Mitochondrial F1F0 ATP synthase, delta subunit (ATP4) in Chlamydomonas reinhardtii [A8J9X1]

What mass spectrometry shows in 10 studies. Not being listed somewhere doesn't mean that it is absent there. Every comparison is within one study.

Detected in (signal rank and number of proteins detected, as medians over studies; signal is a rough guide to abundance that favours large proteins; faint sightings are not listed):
- cultured cells | #480 of 1900 (9 studies, middle half 350 to 600)

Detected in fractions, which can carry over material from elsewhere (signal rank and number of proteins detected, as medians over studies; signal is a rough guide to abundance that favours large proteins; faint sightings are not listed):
- cultured cells, thylakoid membranes | #100 of 1300 (1 study)
- cultured cells, mitochondria | #180 of 600 (1 study)